## MEGF9 Multiple epidermal growth factor-like domains protein 9 in Homo sapiens

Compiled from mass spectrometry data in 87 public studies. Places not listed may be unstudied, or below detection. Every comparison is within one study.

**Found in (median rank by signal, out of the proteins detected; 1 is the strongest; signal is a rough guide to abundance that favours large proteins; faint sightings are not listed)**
  cerebrospinal fluid: rank 490 of 1100 (10 studies, middle half 460 to 550)
  vitreous humor: rank 380 of 640 (1 study)
  urine: rank 1000 of 1500 (5 studies, 580 to 1200)
  bronchoalveolar lavage fluid: rank 1200 of 2000 (1 study)
  neutrophils: rank 1700 of 2700 (2 studies, 1700 to 1800)
  frontal cortex: rank 2400 of 4100 (1 study)
  hippocampus: rank 2500 of 4200 (1 study)
  brainstem: rank 2400 of 4000 (1 study)
  blood neutrophils: rank 2600 of 4500 (2 studies, 2200 to 3100)
  MEL202 R625G-DEG cells: rank 3900 of 7900 (1 study)
  ARPE-19 cells: rank 4000 of 8300 (1 study)
  iPSC-derived neural cells: rank 4100 of 8300 (1 study)
  BT-474 cells: rank 3600 of 5600 (1 study)
  MCF7 cells: rank 4600 of 8900 (1 study)
  A549 cells (Homo sapiens with Simian adenovirus Y25 with Severe acute respiratory syndrome coronavirus 2): rank 3900 of 6400 (1 study)
  T47D cells: rank 3700 of 5600 (1 study)
  NCI-H660 cells: rank 5200 of 9500 (1 study)
  MDA-MB-231 cells: rank 5300 of 9300 (2 studies, 4500 to 6100)
  mammary xenograft tumor (Homo sapiens with Mus musculus): rank 5000 of 8100 (1 study)
  A549 cells: rank 5200 of 8600 (4 studies, 3800 to 6500)
  Huh7 cells: rank 5600 of 9800 (3 studies, 3000 to 7600)
  iPSC-derived retinal pigment epithelium: rank 5000 of 7600 (1 study)
  valve interstitial cells: rank 5000 of 7600 (1 study)
  A549 cells (Homo sapiens with Influenza A virus): rank 5900 of 8800 (2 studies, 5800 to 5900)
  Flp-In T-REx 293 cells: rank 5700 of 8300 (1 study)
  iPSC-derived dopaminergic neurons: rank 6100 of 8800 (1 study)
  HEK293 cells: rank 7300 of 11000 (1 study)
  SK-MEL-28 cells: rank 7500 of 11000 (1 study)

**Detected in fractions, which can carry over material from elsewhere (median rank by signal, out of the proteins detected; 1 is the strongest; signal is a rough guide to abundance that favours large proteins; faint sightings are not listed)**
  HaCaT cells, cell surface: rank 190 of 1100 (1 study)
  blood plasma, perchloric acid-soluble fraction: rank 170 of 660 (1 study)
  N/TERT keratinocytes, cell surface: rank 540 of 2800 (1 study)
  T128 cells, cell surface: rank 610 of 2800 (1 study)

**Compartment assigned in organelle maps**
  golgi apparatus: SGBS adipocytes
  plasma membrane: A549 cells

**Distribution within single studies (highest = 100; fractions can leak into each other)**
  bone cancer cell lines 100, endometrium cancer cell lines 89, esophagus cancer cell lines 71, central nervous system cancer cell lines 64, down to pleura cancer cell lines 15
  HCC1187 cells 100, HCC70 cells 57, HCC1954 cells 51, LCC2 cells 46, down to SK-BR-3 cells 31
  HCC1419 cells 100, T47D cells 86, CAL-51 cells 74, MCF7 cells 52, down to MDA-MB-157 cells 45
  MDA-MB-453 cells 100, SUM185PE cells 90, MDA-MB-231 cells 69, MDA-MB-468 cells 63, down to HCC2157 cells 32
  COG-LL-317 cells 100, ALL-SIL cells 94, TALL-104 cells 90, COG-LL-332h cells 88, down to MN-60 cells 17
  NCI-H1437 cells culture medium 100, NCI-H1975 cells culture medium 26

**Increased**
  vemurafenib (24 h) vs untreated — human A375 melanoma cells — 1.5-fold (n=3)
  osteogenic induction for 14 days vs growth medium (day 0), mock control cells — human ASC/TERT1 adipose-derived mesenchymal stem cells carrying an empty vector — 3.7-fold (n=3)
  osteogenic induction for 14 days vs growth medium (day 0), control shRNA cells — human ASC/TERT1 adipose-derived mesenchymal stem cells carrying a control shRNA vector — 2.6-fold (n=3)
  1% O2 vs 20% O2 for 7 days — primary human coronary artery endothelial cells cultured for 7 days — quantified only in 1% O2 (n=5)
  STM METTL3 inhibitor vs DMSO — cultured human cells — 2.2-fold (n=4)
  14 days of differentiation (PBS) vs undifferentiated — human neural stem cells differentiated in culture for 14 days vs human neural stem cells in culture — 2.5-fold (n=3)
  DMAG-17 (3 days) vs untreated — proliferative early-passage human IMR90 lung fibroblasts — 1.8-fold (n=3)
  induced hepatocytes vs iPSCs, both control — induced hepatocytes differentiated from human iPSCs in culture vs human induced pluripotent stem cells — quantified only in iHep control (n=5)
  day 7 of neuronal differentiation vs undifferentiated iPSCs — human KOLF2.1J iPSCs differentiated into neurons in culture — quantified only in day 7 (n=5)
  day 10 of neuronal differentiation vs undifferentiated iPSCs — human KOLF2.1J iPSCs differentiated into neurons in culture — quantified only in day 10 (n=5)
  day 14 of neuronal differentiation vs undifferentiated iPSCs — human KOLF2.1J iPSCs differentiated into neurons in culture — quantified only in day 14 (n=5)
  day 21 of neuronal differentiation vs undifferentiated iPSCs — human KOLF2.1J iPSCs differentiated into neurons in culture — quantified only in day 21 (n=5)
  day 28 of neuronal differentiation vs undifferentiated iPSCs — human KOLF2.1J iPSCs differentiated into neurons in culture — quantified only in day 28 (n=5)
  10 nM R1881 vs ethanol vehicle — human LNCaP cells grown in charcoal-stripped serum medium — 1.6-fold (n=3)
  long-term estrogen-deprived (LTED) cells in their own estrogen-free medium vs parental cells in normal medium — human MCF7 breast cancer cells — 1.8-fold (n=3)
  IFN-γ (48 h) vs no IFN-γ, both with PTP4A1 siRNA — human NCI-H1944 lung adenocarcinoma cells — 1.5-fold (n=3)
  ZNF217 knockout vs wild type — human RC-K8 lymphoma cell clones — 1.5-fold (n=4)
  day 3 vs day 0 of neuronal induction, 2D culture — human ReNcell neural stem cells differentiated into neurons — 1.7-fold (n=2)
  day 8 vs day 0 of neuronal induction, 2D culture — human ReNcell neural stem cells differentiated into neurons — 2.2-fold (n=2)
  day 18 vs day 0 of neuronal induction, 2D culture — human ReNcell neural stem cells differentiated into neurons — 3.3-fold (n=2)
  day 8 vs day 0 of neuronal induction, 3D culture — human ReNcell neural stem cells differentiated into neurons — 1.6-fold (n=2)
  day 18 vs day 0 of neuronal induction, 3D culture — human ReNcell neural stem cells differentiated into neurons — 2.4-fold (n=2)
  rosiglitazone vs DMSO (8 days) — in vitro differentiated human SGBS adipocytes — 2.1-fold (n=3)
  aging vs control — human WI-38 fibroblast cells — 2.2-fold

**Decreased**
  term vs second trimester gestation — extracellular vesicles isolated from human amniotic fluid — 78-fold (n=6)
  COVID-19 patients vs healthy controls — high-abundance-protein-depleted serum from adult humans — 1.3-fold (n=7)
  subarachnoid hemorrhage vs control — cerebrospinal fluid from human patients — 2-fold (n=4)
  gefitinib-resistant HCC827/GR vs parental HCC827 — human HCC827 lung adenocarcinoma cells — quantified only in HCC827 parental (n=3)
  MERS-CoV infection (24 h) vs mock — human Huh7 hepatoma cells — 1.6-fold (n=3)
  iPSC 201B7 vs parental dermal fibroblasts — human induced pluripotent stem cells 201B7 vs human dermal fibroblasts HDF1388 in culture — quantified only in Fibroblasts (n=3)
  squamous cell carcinoma vs adenocarcinoma — early-stage non-small cell lung cancer tumours — 1.3-fold (n=32)
  TGF-β1 vs untreated — human LX-2 hepatic stellate cell line lysates — 3.1-fold (n=6)
  12 h after enzymatic dissociation vs undissociated monolayer — human induced pluripotent stem cell-derived retinal pigment epithelium monolayers — 1.9-fold (n=3)
  48 h after enzymatic dissociation vs undissociated monolayer — human induced pluripotent stem cell-derived retinal pigment epithelium monolayers — 2.4-fold (n=3)
  recipients 4 weeks after transplantation vs donors before transplantation — urine of people in living kidney transplantation — 2.7-fold (n=23)

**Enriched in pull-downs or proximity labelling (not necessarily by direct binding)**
  anti-PD-L1 proximity biotinylation pull-down vs IgG1 isotype control — streptavidin pull-downs of surface proximity-biotinylated proteins from human BLM melanoma cells — 4.9-fold (n=3)
  StcE E447D pull-down vs unenriched lysate — StcE E447D mucin pull-downs from human Capan-2 pancreatic cancer cell lysate vs human Capan-2 pancreatic cancer cell lysate — 2500-fold (n=3)
  MyrPalm-BirA* with biotin vs non-targeted BirA* — streptavidin pull-downs from sucrose-gradient fractions of human cells expressing MyrPalm-BirA* vs streptavidin pull-downs from sucrose-gradient fractions of human cells expressing BirA* — quantified only in MyrPalm plus biotin (n=2)
  Ac4GalNAz-labelled pull-down vs vehicle (DMSO) pull-down — streptavidin pull-downs of newly synthesized extracellular matrix proteins from human NCI-H358 lung carcinoma cells grown in decellularized rat lung scaffolds — quantified only in scaffold Ac4GalNAz (n=3)
  Ac4GalNAz-labelled pull-down vs vehicle (DMSO) pull-down — streptavidin pull-downs of newly synthesized extracellular matrix proteins from human NCI-H358 lung carcinoma cell tumoroids — quantified only in tumoroid Ac4GalNAz (n=4)

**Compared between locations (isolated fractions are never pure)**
  membrane/organelle fraction vs cytosol, resting cells — Homo sapiens CD4+ T cells — 3.2-fold higher (n=3)
  MoVes vs small EVs — extracellular vesicles from human MDA-MB-231 breast cancer cells — 3.8-fold higher (n=3)